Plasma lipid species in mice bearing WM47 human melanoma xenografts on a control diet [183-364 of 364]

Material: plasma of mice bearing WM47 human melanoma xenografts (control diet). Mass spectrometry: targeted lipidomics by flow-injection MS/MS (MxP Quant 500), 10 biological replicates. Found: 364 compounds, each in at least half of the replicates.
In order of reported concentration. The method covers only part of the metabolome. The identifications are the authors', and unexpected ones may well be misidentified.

rank	metabolite	detected_in
183	PC O-40:3	10/10
184	TG 16:1_34:3	10/10
185	PC 30:0	10/10
186	TG 16:0_40:8	10/10
187	HexCer 18:1;O2/20:0	10/10
188	PC 32:2	10/10
189	TG 18:2_35:2	10/10
190	TG 14:0_34:0	10/10
191	TG 18:3_36:3	10/10
192	TG 18:2_38:5	10/10
193	TG 18:1_28:1	10/10
194	TG 20:4_32:1	10/10
195	Cer 18:1;O2/24:1	10/10
196	TG 18:1_38:7	10/10
197	TG 20:3_34:0	10/10
198	TG 18:3_36:1	10/10
199	TG 18:2_33:0	10/10
200	TG 18:0_38:6	10/10
201	TG 20:5_34:1	10/10
202	TG 18:0_30:0	10/10
203	PC O-36:0	10/10
204	PC O-34:0	10/10
205	PC O-32:1	10/10
206	TG 18:0_32:2	10/10
207	TG 18:3_34:0	10/10
208	PC O-40:2	10/10
209	HexCer 18:1;O2/24:0	10/10
210	TG 18:2_30:1	10/10
211	TG 16:0_33:2	10/10
212	TG 17:1_34:2	10/10
213	TG 18:1_35:3	10/10
214	TG 18:3_32:0	10/10
215	TG 16:0_37:3	10/10
216	TG 16:1_38:3	10/10
217	TG 18:2_38:6	10/10
218	TG 18:1_26:0	10/10
219	TG 17:1_36:3	10/10
220	TG 20:5_36:2	10/10
221	SM 18:1;O2/16:1;O	10/10
222	TG 16:0_38:7	10/10
223	TG 20:3_36:4	10/10
224	TG 16:1_32:2	10/10
225	TG 16:0_35:3	10/10
226	TG 20:4_36:4	10/10
227	TG 18:1_34:4	10/10
228	TG 20:1_32:2	10/10
229	TG 20:1_30:1	10/10
230	TG 20:3_32:1	10/10
231	TG 18:1_30:2	10/10
232	PC O-42:2	10/10
233	LPC 24:0	10/10
234	TG 18:0_36:5	10/10
235	TG 20:3_32:0	10/10
236	PC 40:3	10/10
237	TG 16:1_38:4	10/10
238	PC 42:6	10/10
239	TG 16:0_28:1	10/10
240	Cer 18:1;O2/24:0	10/10
241	TG 18:3_32:1	10/10
242	PC 34:4	10/10
243	TG 17:2_36:4	10/10
244	PC O-34:3	10/10
245	TG 22:5_32:1	10/10
246	TG 22:5_32:0	10/10
247	TG 16:1_38:5	10/10
248	Cer 18:1;O2/22:0	10/10
249	TG 18:1_32:3	10/10
250	TG 18:0_30:1	10/10
251	PC O-42:1	10/10
252	PC 28:1	10/10
253	Cer 18:1;O2/23:0	10/10
254	Hex2Cer 18:1;O2/24:1	10/10
255	TG 18:3_38:5	10/10
256	TG 20:2_32:0	10/10
257	Hex2Cer 18:1;O2/16:0	10/10
258	TG 18:2_28:0	10/10
259	TG 14:0_36:4	10/10
260	TG 18:3_36:4	10/10
261	Hex2Cer 18:1;O2/22:0	10/10
262	TG 20:2_32:1	10/10
263	TG 16:0_30:2	10/10
264	TG 17:0_36:4	10/10
265	TG 18:2_36:5	10/10
266	TG 20:5_34:2	10/10
267	TG 16:0_34:4	10/10
268	TG 22:6_34:3	9/10
269	TG 17:0_32:1	10/10
270	TG 22:4_34:2	10/10
271	TG 18:2_33:2	10/10
272	PC 36:6	10/10
273	TG 17:1_32:1	10/10
274	TG 18:1_36:6	10/10
275	TG 18:0_38:7	10/10
276	TG 20:4_34:3	10/10
277	SM 18:1;O2/24:1;O	10/10
278	PC 40:2	10/10
279	TG 20:5_36:3	10/10
280	HexCer 18:1;O2/18:0	10/10
281	TG 20:1_26:1	10/10
282	TG 20:3_34:3	10/10
283	TG 20:3_36:5	10/10
284	TG 16:0_32:3	10/10
285	TG 18:3_38:6	10/10
286	TG 16:1_28:0	10/10
287	PC 42:5	10/10
288	TG 17:2_38:5	10/10
289	TG 17:2_36:2	10/10
290	TG 14:0_32:2	10/10
291	TG 17:2_36:3	10/10
292	TG 17:1_36:4	10/10
293	TG 17:2_38:6	10/10
294	PC O-32:2	10/10
295	TG 17:2_34:3	10/10
296	Cer 18:1;O2/16:0	10/10
297	TG 14:0_38:5	10/10
298	TG 20:2_34:3	10/10
299	TG 14:0_35:1	10/10
300	PC 42:0	10/10
301	TG 17:1_34:3	10/10
302	TG 14:0_38:4	10/10
303	Hex2Cer 18:1;O2/24:0	10/10
304	PC 42:4	10/10
305	TG 16:0_36:6	9/10
306	TG 18:2_35:3	10/10
307	TG 14:0_35:2	10/10
308	TG 18:3_34:3	9/10
309	LPC 28:1	10/10
310	TG 20:4_30:0	10/10
311	PC 42:2	10/10
312	Hex3Cer 18:1;O2/16:0	10/10
313	TG 20:4_32:2	8/10
314	PC O-44:5	10/10
315	TG 20:3_32:2	10/10
316	Cer 18:1;O2/25:0	10/10
317	TG 17:0_34:3	9/10
318	Hex2Cer 18:1;O2/20:0	10/10
319	Hex2Cer 18:1;O2/18:0	10/10
320	TG 20:1_32:3	10/10
321	TG 20:5_34:0	10/10
322	TG 17:2_34:2	10/10
323	Cer 18:1;O2/20:0	10/10
324	LPC 26:0	10/10
325	PC O-30:0	10/10
326	TG 16:1_36:5	10/10
327	PC 42:1	10/10
328	PC O-44:6	10/10
329	PC O-42:4	10/10
330	Cer 18:1;O2/18:0	10/10
331	TG 18:3_30:0	10/10
332	TG 17:1_36:5	10/10
333	LPC 28:0	10/10
334	PC 32:3	10/10
335	TG 22:5_34:3	10/10
336	Hex3Cer 18:1;O2/24:1	10/10
337	TG 20:0_32:3	10/10
338	LPC 26:1	10/10
339	TG 18:2_34:4	7/10
340	TG 18:1_33:3	8/10
341	PC O-44:4	10/10
342	PC O-44:3	10/10
343	Cer 18:0;O2/24:1	10/10
344	TG 20:4_36:5	10/10
345	SM 18:1;O2/20:2	10/10
346	SM 18:1;O2/26:1	10/10
347	Cer 18:0;O2/22:0	10/10
348	TG 22:4_32:0	8/10
349	PC O-30:2	10/10
350	TG 20:0_32:4	9/10
351	PC 24:0	10/10
352	SM 18:1;O2/26:0	10/10
353	Cer 18:2;O2/24:1	10/10
354	Cer 18:2;O2/22:0	10/10
355	HexCer 18:1;O2/18:1	10/10
356	Hex3Cer 18:1;O2/18:0	10/10
357	Hex3Cer 18:1;O2/26:1	9/10
358	Cer 18:2;O2/24:0	10/10
359	HexCer 18:1;O2/26:1	8/10
360	Cer 18:2;O2/23:0	10/10
361	Hex3Cer 18:1;O2/22:0	10/10
362	TG 17:1_38:6	10/10
363	TG 17:1_38:5	10/10
364	Hex3Cer 18:1;O2/20:0	9/10